Gsg2 Protein Gsg2 in Rattus norvegicus

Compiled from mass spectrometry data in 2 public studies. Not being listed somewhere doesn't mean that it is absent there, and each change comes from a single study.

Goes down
• rat INS-1E insulinoma cells | thapsigargin 200 nM (24 h) vs untreated | 1.5x (n=2)
• membrane-enriched fraction of rat L6 myoblast cell line differentiated into myotubes | 3 days of differentiation vs undifferentiated myoblasts | 1.7x (n=3)
• membrane-enriched fraction of rat L6 myoblast cell line differentiated into myotubes | 7-day myotubes vs undifferentiated myoblasts | 2x (n=3)